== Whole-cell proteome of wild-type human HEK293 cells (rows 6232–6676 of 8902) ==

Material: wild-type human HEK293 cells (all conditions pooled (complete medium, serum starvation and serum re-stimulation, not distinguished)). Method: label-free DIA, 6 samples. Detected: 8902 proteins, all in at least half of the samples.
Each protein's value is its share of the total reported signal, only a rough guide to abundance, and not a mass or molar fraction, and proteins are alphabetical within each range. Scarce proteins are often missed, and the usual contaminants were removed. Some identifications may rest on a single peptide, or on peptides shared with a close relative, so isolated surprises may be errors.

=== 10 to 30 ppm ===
ABAT (4-aminobutyrate aminotransferase, mitochondrial); ABCB6 (ATP-binding cassette sub-family B member 6); ABHD16A (Phosphatidylserine lipase ABHD16A); ABI2 (Abl interactor 2); ABL1 (Tyrosine-protein kinase ABL1); ACP3 (Prostatic acid phosphatase); ACSS3 (Acyl-CoA synthetase short-chain family member 3, mitochondrial); ACVR2A (Activin receptor type-2A); AGPAT3 (1-acyl-sn-glycerol-3-phosphate acyltransferase gamma); AGPAT4 (1-acyl-sn-glycerol-3-phosphate acyltransferase delta); AHR (Aryl hydrocarbon receptor); ALG3 (Dol-P-Man:Man(5)GlcNAc(2)-PP-Dol alpha-1,3-mannosyltransferase); ALKBH6 (Probable RNA/DNA demethylase ALKBH6); ANAPC15 (Anaphase-promoting complex subunit 15); ANGEL2 (Protein angel homolog 2); APOBEC3F (DNA dC->dU-editing enzyme APOBEC-3F); ARHGAP10 (Rho GTPase-activating protein 10); ARHGAP12 (Rho GTPase-activating protein 12).
ARHGEF18 (Rho guanine nucleotide exchange factor 18); ARNT (Aryl hydrocarbon receptor nuclear translocator); ASDURF (ASNSD1 upstream open reading frame protein); ATE1 (Arginyl-tRNA--protein transferase 1); ATG12 (Ubiquitin-like protein ATG12); ATL1 (Atlastin-1); ATXN1L (Ataxin-1-like); AVL9 (Late secretory pathway protein AVL9 homolog); BECN1 (Beclin-1); BEND7 (BEN domain-containing protein 7); BIRC2 (Baculoviral IAP repeat-containing protein 2); BLTP3B (Bridge-like lipid transfer protein family member 3B); BMP2K (BMP-2-inducible protein kinase); BRWD1 (Bromodomain and WD repeat-containing protein 1); C11orf68 (UPF0696 protein C11orf68); C14orf119 (Uncharacterized protein C14orf119); C19orf53 (Leydig cell tumor 10 kDa protein homolog); C1orf50 (Uncharacterized protein C1orf50).
C2orf76 (UPF0538 protein C2orf76); C6orf120 (UPF0669 protein C6orf120); C6orf89 (Bombesin receptor-activated protein C6orf89); CAMSAP2 (Calmodulin-regulated spectrin-associated protein 2); CAP2 (Adenylyl cyclase-associated protein 2); CARD10 (Caspase recruitment domain-containing protein 10); CARD19 (Caspase recruitment domain-containing protein 19); CASC3 (Protein CASC3); CASTOR2 (Cytosolic arginine sensor for mTORC1 subunit 2); CCDC126 (Coiled-coil domain-containing protein 126); CCDC14 (Coiled-coil domain-containing protein 14); CCHCR1 (Coiled-coil alpha-helical rod protein 1); CD99L2 (CD99 antigen-like protein 2); CDK5RAP2 (CDK5 regulatory subunit-associated protein 2); CENPP (Centromere protein P); CEP135 (Centrosomal protein of 135 kDa); CETN3 (Centrin-3); CFB (Complement factor B).
CHDH (Choline dehydrogenase, mitochondrial); CMTM4 (CKLF-like MARVEL transmembrane domain-containing protein 4); COBL (Protein cordon-bleu); COCH (Cochlin); COX6A1 (Cytochrome c oxidase subunit 6A1, mitochondrial); CYREN (Cell cycle regulator of non-homologous end joining); DAPK1 (Death-associated protein kinase 1); DCAF16 (DDB1- and CUL4-associated factor 16); DENND11 (DENN domain-containing protein 11); DGCR2 (Integral membrane protein DGCR2/IDD); DIPK1A (Divergent protein kinase domain 1A); DIS3L (DIS3-like exonuclease 1); DLGAP4 (Disks large-associated protein 4); DNAJC6 (Auxilin); DNMBP (Dynamin-binding protein); EAF1 (ELL-associated factor 1); EEF1AKMT4 (EEF1A lysine methyltransferase 4); EFNB3 (Ephrin-B3).
EID2 (EP300-interacting inhibitor of differentiation 2); EML6 (Echinoderm microtubule-associated protein-like 6); ENDOD1 (Endonuclease domain-containing 1 protein); ENGASE (Cytosolic endo-beta-N-acetylglucosaminidase); EP400P1 (Putative EP400-like protein); ERBB2 (Receptor tyrosine-protein kinase erbB-2); FAM76B (Protein FAM76B); FARS2 (Phenylalanine--tRNA ligase, mitochondrial); FBXL19 (F-box/LRR-repeat protein 19); FBXO3 (F-box only protein 3); FBXO9 (F-box only protein 9); FBXW8 (F-box/WD repeat-containing protein 8); FER (Tyrosine-protein kinase Fer); FERMT3 (Fermitin family homolog 3); FLRT3 (Leucine-rich repeat transmembrane protein FLRT3); FMNL2 (Formin-like protein 2); FN3KRP (Ketosamine-3-kinase); FTL (Ferritin light chain).
FZD2 (Frizzled-2); GATAD1 (GATA zinc finger domain-containing protein 1); GNAZ (Guanine nucleotide-binding protein G(z) subunit alpha); GNG2 (Guanine nucleotide-binding protein G(I)/G(S)/G(O) subunit gamma-2); GPC3 (Glypican-3); GPR161 (G-protein coupled receptor 161); GRB10 (Growth factor receptor-bound protein 10); GRIP1 (Glutamate receptor-interacting protein 1); GULP1 (PTB domain-containing engulfment adapter protein 1); HAUS2 (HAUS augmin-like complex subunit 2); HIVEP2 (Transcription factor HIVEP2); HMG20B (SWI/SNF-related matrix-associated actin-dependent regulator of chromatin subfamily E member 1-related); HOXC9 (Homeobox protein Hox-C9); HSP90AA2P (Heat shock protein HSP 90-alpha A2); HSPB8 (Heat shock protein beta-8); IFT46 (Intraflagellar transport protein 46 homolog); IKBKB (Inhibitor of nuclear factor kappa-B kinase subunit beta); ING4 (Inhibitor of growth protein 4).
INO80E (INO80 complex subunit E); INPP5A (Inositol polyphosphate-5-phosphatase A); INTS6L (Integrator complex subunit 6-like); IPO13 (Importin-13); IRAK4 (Interleukin-1 receptor-associated kinase 4); ISL2 (Insulin gene enhancer protein ISL-2); ITPR1 (Inositol 1,4,5-trisphosphate-gated calcium channel ITPR1); JUND (Transcription factor JunD); KATNAL1 (Katanin p60 ATPase-containing subunit A-like 1); KDM3A (Lysine-specific demethylase 3A); KHDC4 (KH homology domain-containing protein 4); KIAA1217 (Sickle tail protein homolog); KIAA1328 (Protein hinderin); KLHDC4 (Kelch domain-containing protein 4); KLHL11 (Kelch-like protein 11); KSR1 (Kinase suppressor of Ras 1); KXD1 (KxDL motif-containing protein 1); LAMA5 (Laminin subunit alpha-5).
LETMD1 (LETM1 domain-containing protein 1); LLGL2 (LLGL scribble cell polarity complex component 2); LYSMD2 (LysM and putative peptidoglycan-binding domain-containing protein 2); LZTR1 (Leucine-zipper-like transcriptional regulator 1); MAN2B2 (Epididymis-specific alpha-mannosidase); MANEA (Glycoprotein endo-alpha-1,2-mannosidase); MAP4K3 (Mitogen-activated protein kinase kinase kinase kinase 3); MAP4K5 (Mitogen-activated protein kinase kinase kinase kinase 5); MARCHF3 (E3 ubiquitin-protein ligase MARCHF3); MCOLN2 (Mucolipin-2); MGMT (Methylated-DNA--protein-cysteine methyltransferase); MIEF2 (Mitochondrial dynamics protein MID49); MIER2 (Mesoderm induction early response protein 2); MINDY1 (Ubiquitin carboxyl-terminal hydrolase MINDY-1); MITF (Microphthalmia-associated transcription factor); MLF1 (Myeloid leukemia factor 1); MLLT6 (Protein AF-17); MMACHC (Cyanocobalamin reductase / alkylcobalamin dealkylase).
MRPL32 (Large ribosomal subunit protein bL32m); MSL2 (E3 ubiquitin-protein ligase MSL2); MTRR (Methionine synthase reductase); MVB12B (Multivesicular body subunit 12B); MVD (Diphosphomevalonate decarboxylase); N4BP2 (NEDD4-binding protein 2); NAA20 (N-alpha-acetyltransferase 20); NANP (N-acylneuraminate-9-phosphatase); NR2C2AP (Nuclear receptor 2C2-associated protein); NR3C1 (Glucocorticoid receptor); NRP2 (Neuropilin-2); NUB1 (NEDD8 ultimate buster 1); NUS1 (Dehydrodolichyl diphosphate synthase complex subunit NUS1); OXNAD1 (Oxidoreductase NAD-binding domain-containing protein 1); PAFAH2 (Platelet-activating factor acetylhydrolase 2, cytoplasmic); PARP2 (Poly [ADP-ribose] polymerase 2); PAX3 (Paired box protein Pax-3); PCIF1 (mRNA (2'-O-methyladenosine-N(6)-)-methyltransferase).
PCLAF (PCNA-associated factor); PDRG1 (p53 and DNA damage-regulated protein 1); PEX13 (Peroxisomal membrane protein PEX13); PHAF1 (Phagosome assembly factor 1); PHLDA2 (Pleckstrin homology-like domain family A member 2); PIK3AP1 (Phosphoinositide 3-kinase adapter protein 1); PIMREG (Protein PIMREG); PIP5K1C (Phosphatidylinositol 4-phosphate 5-kinase type-1 gamma); PLEKHG3 (Pleckstrin homology domain-containing family G member 3); PNMA8A (Paraneoplastic antigen-like protein 8A); PNPLA4 (Patatin-like phospholipase domain-containing protein 4); PNPLA8 (Calcium-independent phospholipase A2-gamma); POC1A (POC1 centriolar protein homolog A); PPM1E (Protein phosphatase 1E); PPP2R3C (Serine/threonine-protein phosphatase 2A regulatory subunit B'' subunit gamma); PPP2R5A (Serine/threonine-protein phosphatase 2A 56 kDa regulatory subunit alpha isoform); PRDM16 (Histone-lysine N-methyltransferase PRDM16); PRKRIP1 (PRKR-interacting protein 1).
PRNP (Major prion protein); PRPF39 (Pre-mRNA-processing factor 39); PRR36 (Proline-rich protein 36); PTPMT1 (Phosphatidylglycerophosphatase and protein-tyrosine phosphatase 1); PTPN6 (Tyrosine-protein phosphatase non-receptor type 6); PUDP (Pseudouridine-5'-phosphatase); PWWP2A (PWWP domain-containing protein 2A); RAPH1 (Ras-associated and pleckstrin homology domains-containing protein 1); RBIS (Ribosomal biogenesis factor); RBM23 (Probable RNA-binding protein 23); RIPK4 (Receptor-interacting serine/threonine-protein kinase 4); RNF123 (E3 ubiquitin-protein ligase RNF123); RNF220 (E3 ubiquitin-protein ligase RNF220); RNF24 (RING finger protein 24); RNF31 (E3 ubiquitin-protein ligase RNF31); RPUSD4 (Pseudouridylate synthase RPUSD4, mitochondrial); RRM2B (Ribonucleoside-diphosphate reductase subunit M2 B); RTN4RL2 (Reticulon-4 receptor-like 2).
SALL1 (Sal-like protein 1); SDC2 (Syndecan-2); SEPHS2 (Selenide, water dikinase 2); SERINC5 (Serine incorporator 5); SFMBT2 (Scm-like with four MBT domains protein 2); SH2D4A (SH2 domain-containing protein 4A); SHISA2 (Protein shisa-2 homolog); SINHCAF (SIN3-HDAC complex-associated factor); SIRT2 (NAD-dependent protein deacetylase sirtuin-2); SIX1 (Homeobox protein SIX1); SLC11A2 (Natural resistance-associated macrophage protein 2); SLC16A10 (Monocarboxylate transporter 10); SLC22A5 (Organic cation/carnitine transporter 2); SLC25A21 (Mitochondrial 2-oxodicarboxylate carrier); SLC27A6 (Long-chain fatty acid transport protein 6); SLC37A4 (Glucose-6-phosphate exchanger SLC37A4); SLC39A1 (Zinc transporter ZIP1); SLC44A1 (Choline transporter-like protein 1).
SLIT3 (Slit homolog 3 protein); SLX4IP (Protein SLX4IP); SMG7 (Nonsense-mediated mRNA decay factor SMG7); SMIM8 (Small integral membrane protein 8); SMYD3 (Histone-lysine N-methyltransferase SMYD3); SNN (Stannin); SNX13 (Sorting nexin-13); SNX25 (Sorting nexin-25); SSH2 (Protein phosphatase Slingshot homolog 2); SURF1 (Surfeit locus protein 1); TAF1C (TATA box-binding protein-associated factor RNA polymerase I subunit C); TBC1D20 (TBC1 domain family member 20); TBC1D5 (TBC1 domain family member 5); TCP11L2 (T-complex protein 11-like protein 2); TLCD4 (TLC domain-containing protein 4); TMEM104 (Transmembrane protein 104); TMEM165 (Putative divalent cation/proton antiporter TMEM165); TMEM181 (Transmembrane protein 181).
TMEM248 (Transmembrane protein 248); TMEM63B (Mechanosensitive cation channel TMEM63B); TMT1B (Thiol S-methyltransferase TMT1B); TNIK (TRAF2 and NCK-interacting protein kinase); TP53I3 (Quinone oxidoreductase PIG3); TRIM11 (E3 ubiquitin-protein ligase TRIM11); TRIM41 (E3 ubiquitin-protein ligase TRIM41); TRIM65 (E3 ubiquitin-protein ligase TRIM65); TRIM9 (E3 ubiquitin-protein ligase TRIM9); TTI1 (TELO2-interacting protein 1 homolog); TXNDC15 (Thioredoxin domain-containing protein 15); TYW1 (S-adenosyl-L-methionine-dependent tRNA 4-demethylwyosine synthase TYW1); UBAC2 (Ubiquitin-associated domain-containing protein 2); UBAP1 (Ubiquitin-associated protein 1); UBL3 (Ubiquitin-like protein 3); UBXN8 (UBX domain-containing protein 8); UQCC3 (Ubiquinol-cytochrome-c reductase complex assembly factor 3); UXS1 (UDP-glucuronic acid decarboxylase 1).
VPS41 (Vacuolar protein sorting-associated protein 41 homolog); WDR20 (WD repeat-containing protein 20); XPR1 (Solute carrier family 53 member 1); XRCC3 (DNA repair protein XRCC3); ZBTB34 (Zinc finger and BTB domain-containing protein 34); ZBTB43 (Zinc finger and BTB domain-containing protein 43); ZDHHC5 (Palmitoyltransferase ZDHHC5); ZEB1 (Zinc finger E-box-binding homeobox 1); ZFAND1 (AN1-type zinc finger protein 1); ZFTRAF1 (Zinc finger TRAF-type-containing protein 1); ZNF131 (Zinc finger protein 131); ZNF324 (Zinc finger protein 324A); ZNF503 (Zinc finger protein 503); ZNF580 (Zinc finger protein 580); ZNF703 (Zinc finger protein 703); ZNF800 (Zinc finger protein 800); ZNF888/ZNF813/ZNF525 (Zinc finger protein 888); ZSCAN26 (Zinc finger and SCAN domain-containing protein 26).

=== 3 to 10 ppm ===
ACSF3 (Malonate--CoA ligase ACSF3, mitochondrial); ACSS2 (Acetyl-coenzyme A synthetase, cytoplasmic); ACVR1 (Activin receptor type-1); AGFG2 (Arf-GAP domain and FG repeat-containing protein 2); AP1AR (AP-1 complex-associated regulatory protein); ARFGEF2 (Brefeldin A-inhibited guanine nucleotide-exchange protein 2); ARHGAP27 (Rho GTPase-activating protein 27); ARL2BP (ADP-ribosylation factor-like protein 2-binding protein); ASPM (Abnormal spindle-like microcephaly-associated protein); ATG13 (Autophagy-related protein 13); ATXN7L3 (Ataxin-7-like protein 3); BAHCC1 (BAH and coiled-coil domain-containing protein 1); C6orf47 (Uncharacterized protein C6orf47); CACUL1 (CDK2-associated and cullin domain-containing protein 1); CCDC71 (Coiled-coil domain-containing protein 71); CCN2 (CCN family member 2); CD58 (Lymphocyte function-associated antigen 3); CHSY1 (Chondroitin sulfate synthase 1).
CLSTN3 (Calsyntenin-3); COA5 (Cytochrome c oxidase assembly factor 5); COG1 (Conserved oligomeric Golgi complex subunit 1); COL10A1 (Collagen alpha-1(X) chain); COL2A1 (Collagen alpha-1(II) chain); COMMD7 (COMM domain-containing protein 7); CRTC1 (CREB-regulated transcription coactivator 1); CTSF (Cathepsin F); CYSTM1 (Cysteine-rich and transmembrane domain-containing protein 1); DCUN1D3 (DCN1-like protein 3); DDHD1 (Phospholipase DDHD1); DECR1 (2,4-dienoyl-CoA reductase [(3E)-enoyl-CoA-producing], mitochondrial); DENND4A (C-myc promoter-binding protein); DERPC (Decreased expression in renal and prostate cancer protein); DLG5 (Disks large homolog 5); DMAC1 (Distal membrane-arm assembly complex protein 1); DSCC1 (Sister chromatid cohesion protein DCC1); DTWD2 (tRNA-uridine aminocarboxypropyltransferase 2).
EHD2 (EH domain-containing protein 2); EIF2AK3 (Eukaryotic translation initiation factor 2-alpha kinase 3); ELF2 (ETS-related transcription factor Elf-2); EME1 (Structure-specific endonuclease subunit EME1); EML3 (Echinoderm microtubule-associated protein-like 3); EPHX4 (Epoxide hydrolase 4); ERAP2 (Endoplasmic reticulum aminopeptidase 2); FAM234A (Protein FAM234A); FAM76A (Protein FAM76A); FAM83D (Protein FAM83D); FARP2 (FERM, ARHGEF and pleckstrin domain-containing protein 2); FBXO5 (F-box only protein 5); FBXW9 (F-box/WD repeat-containing protein 9); FOXP1 (Forkhead box protein P1); FXYD6 (FXYD domain-containing ion transport regulator 6); GAB1 (GRB2-associated-binding protein 1); GALT (Galactose-1-phosphate uridylyltransferase); GEN1 (Flap endonuclease GEN homolog 1).
GIT2 (ARF GTPase-activating protein GIT2); GLCCI1 (Glucocorticoid-induced transcript 1 protein); GLS2 (Glutaminase liver isoform, mitochondrial); GPAT3 (Glycerol-3-phosphate acyltransferase 3); GPNMB (Transmembrane glycoprotein NMB); GPRIN1 (G protein-regulated inducer of neurite outgrowth 1); GPSM1 (G-protein-signaling modulator 1); GPX3 (Glutathione peroxidase 3); GTF2A2 (Transcription initiation factor IIA subunit 2); HDDC3 (Guanosine-3',5'-bis(diphosphate) 3'-pyrophosphohydrolase MESH1); HOXA11 (Homeobox protein Hox-A11); IFT20 (Intraflagellar transport protein 20 homolog); IFT22 (Intraflagellar transport protein 22 homolog); IFT74 (Intraflagellar transport protein 74 homolog); IGFBPL1 (Insulin-like growth factor-binding protein-like 1); ING5 (Inhibitor of growth protein 5); JAG2 (Protein jagged-2); JARID2 (Protein Jumonji).
KBTBD8 (Kelch repeat and BTB domain-containing protein 8); KIFAP3 (Kinesin-associated protein 3); KLHL22 (Kelch-like protein 22); KYAT1 (Kynurenine--oxoglutarate transaminase 1); LENG1 (Leukocyte receptor cluster member 1); LPIN2 (Phosphatidate phosphatase LPIN2); LRCH1 (Leucine-rich repeat and calponin homology domain-containing protein 1); LRCH4 (Leucine-rich repeat and calponin homology domain-containing protein 4); LRIF1 (Ligand-dependent nuclear receptor-interacting factor 1); LRP11 (Low-density lipoprotein receptor-related protein 11); LRP8 (Low-density lipoprotein receptor-related protein 8); MAD2L1BP (MAD2L1-binding protein); MANSC1 (MANSC domain-containing protein 1); MAP3K20 (Mitogen-activated protein kinase kinase kinase 20); MAP3K3 (Mitogen-activated protein kinase kinase kinase 3); MCUR1 (Mitochondrial calcium uniporter regulator 1); MED31 (Mediator of RNA polymerase II transcription subunit 31); MELTF (Melanotransferrin).
MFSD1 (Lysosomal dipeptide transporter MFSD1); MFSD5 (Molybdate-anion transporter); MMS22L (Protein MMS22-like); MPLKIP (M-phase-specific PLK1-interacting protein); MRPL33 (Large ribosomal subunit protein bL33m); MTCP1 (Protein p13 MTCP-1); MTMR12 (Myotubularin-related protein 12); NAA16 (N-alpha-acetyltransferase 16, NatA auxiliary subunit); NAIF1 (Nuclear apoptosis-inducing factor 1); NEMP1 (Nuclear envelope integral membrane protein 1); NFKBIA (NF-kappa-B inhibitor alpha); NFKBIB (NF-kappa-B inhibitor beta); NHLRC3 (NHL repeat-containing protein 3); NRM (Nurim); NRXN1 (Neurexin-1); PARP4 (Protein mono-ADP-ribosyltransferase PARP4); PCDH17 (Protocadherin-17); PCDHB3 (Protocadherin beta-3).
PCDHB8 (Protocadherin beta-8); PDLIM3 (PDZ and LIM domain protein 3); PDSS2 (All trans-polyprenyl-diphosphate synthase PDSS2); PEX12 (Peroxisome assembly protein 12); PEX26 (Peroxisome assembly protein 26); PGAP4 (GPI-N-acetylgalactosamine transferase PGAP4); PIAS1 (E3 SUMO-protein ligase PIAS1); PINX1 (PIN2/TERF1-interacting telomerase inhibitor 1); PLCB1 (1-phosphatidylinositol 4,5-bisphosphate phosphodiesterase beta-1); PLCB4 (1-phosphatidylinositol 4,5-bisphosphate phosphodiesterase beta-4); PLGRKT (Plasminogen receptor (KT)); POLR2F (DNA-directed RNA polymerases I, II, and III subunit RPABC2); POLR3K (DNA-directed RNA polymerase III subunit RPC10); PPP1R1A (Protein phosphatase 1 regulatory subunit 1A); QPCT (Glutaminyl-peptide cyclotransferase); RAB39A (Ras-related protein Rab-39A); RAD51AP1 (RAD51-associated protein 1); RALGAPA2 (Ral GTPase-activating protein subunit alpha-2).
RASSF8 (Ras association domain-containing protein 8); RBMS2 (RNA-binding motif, single-stranded-interacting protein 2); RFXAP (Regulatory factor X-associated protein); RIPOR1 (Rho family-interacting cell polarization regulator 1); RNF10 (E3 ubiquitin-protein ligase RNF10); RNF13 (E3 ubiquitin-protein ligase RNF13); RNF139 (E3 ubiquitin-protein ligase RNF139); RUSF1 (RUS family member 1); RYBP (RING1 and YY1-binding protein); SAMD11 (Sterile alpha motif domain-containing protein 11); SAMD9 (Sterile alpha motif domain-containing protein 9); SARM1 (NAD(+) hydrolase SARM1); SCNM1 (Sodium channel modifier 1); SCOC (Short coiled-coil protein); SENP5 (Sentrin-specific protease 5); SLC19A2 (Thiamine transporter 1); SLC2A6 (Solute carrier family 2, facilitated glucose transporter member 6); SLC35B3 (Adenosine 3'-phospho 5'-phosphosulfate transporter 2).
SLC38A9 (Neutral amino acid transporter 9); SMAP (Small acidic protein); SNX14 (Sorting nexin-14); SPIRE1 (Protein spire homolog 1); TGFBRAP1 (Transforming growth factor-beta receptor-associated protein 1); TGS1 (Trimethylguanosine synthase); TK2 (Thymidine kinase 2, mitochondrial); TMEM161B (Transmembrane protein 161B); TMEM68 (DGAT1/2-independent enzyme synthesizing storage lipids); TMUB2 (Transmembrane and ubiquitin-like domain-containing protein 2); TRADD (Tumor necrosis factor receptor type 1-associated DEATH domain protein); TRIM56 (E3 ubiquitin-protein ligase TRIM56); TSC22D4 (TSC22 domain family protein 4); TSPO (Translocator protein); TTC9C (Tetratricopeptide repeat protein 9C); TUBB1 (Tubulin beta-1 chain); TULP3 (Tubby-related protein 3); TUT1 (Speckle targeted PIP5K1A-regulated poly(A) polymerase).
UACA (Uveal autoantigen with coiled-coil domains and ankyrin repeats); UPP1 (Uridine phosphorylase 1); USP20 (Ubiquitin carboxyl-terminal hydrolase 20); VPS37C (Vacuolar protein sorting-associated protein 37C); VPS8 (Vacuolar protein sorting-associated protein 8 homolog); WDSUB1 (WD repeat, SAM and U-box domain-containing protein 1); ZBTB7B (Zinc finger and BTB domain-containing protein 7B); ZC4H2 (Zinc finger C4H2 domain-containing protein); ZDHHC12 (Palmitoyltransferase ZDHHC12); ZDHHC14 (Palmitoyltransferase ZDHHC14); ZFP36L2 (mRNA decay activator protein ZFP36L2); ZKSCAN4 (Zinc finger protein with KRAB and SCAN domains 4); ZNF292 (Zinc finger protein 292).